TCDM_07459 (Cilia- and flagella-associated protein 52) in Trypanosoma cruzi

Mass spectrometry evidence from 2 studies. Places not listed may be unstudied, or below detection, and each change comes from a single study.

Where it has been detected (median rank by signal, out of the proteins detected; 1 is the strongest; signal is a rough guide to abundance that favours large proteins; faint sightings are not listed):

• cultured cells (Trypanosoma cruzi with Rattus norvegicus); #250 of 3100 (1 study)
• cultured cells; #400 of 3400 (2 studies, 310 to 500)

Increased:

• metacyclic trypomastigotes vs epimastigotes, in Trypanosoma cruzi Sylvio X10 metacyclic trypomastigotes purified from culture vs Trypanosoma cruzi Sylvio X10 epimastigotes from axenic culture: 3.1× (n=4)
• amastigotes vs epimastigotes, in Trypanosoma cruzi Sylvio X10 amastigotes purified from infected H9-C2 cardiomyocyte cultures vs Trypanosoma cruzi Sylvio X10 epimastigotes from axenic culture: 1.9× (n=4)
• cell-derived trypomastigotes vs epimastigotes, in Trypanosoma cruzi Sylvio X10 cell culture-derived trypomastigotes from infected H9-C2 cardiomyocyte cultures vs Trypanosoma cruzi Sylvio X10 epimastigotes from axenic culture: 3.1× (n=4)